Title: AP3M AP-3 complex subunit mu, Arabidopsis thaliana [F4I562]

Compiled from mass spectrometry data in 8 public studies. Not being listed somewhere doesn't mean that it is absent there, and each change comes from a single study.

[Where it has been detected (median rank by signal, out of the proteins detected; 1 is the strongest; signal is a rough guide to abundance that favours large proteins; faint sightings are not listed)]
whole plant  #3200 of 10000 (1 study)
seedling  #3600 of 5800 (1 study)
root  #4500 of 7600 (3 studies, 2700 to 4600)
seed  #5400 of 7800 (1 study)

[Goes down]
carbon starvation vs control with carbon, in Arabidopsis thaliana Col-0 plants: 3.3× (n=4)

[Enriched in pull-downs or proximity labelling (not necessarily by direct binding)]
AP-3β-GFP pull-down vs GFP alone, in anti-GFP pull-downs from 7-day-old Arabidopsis thaliana seedlings expressing AP-3β-GFP vs anti-GFP pull-downs from 7-day-old Arabidopsis thaliana seedlings expressing GFP: quantified only in AP-3β-GFP (n=2)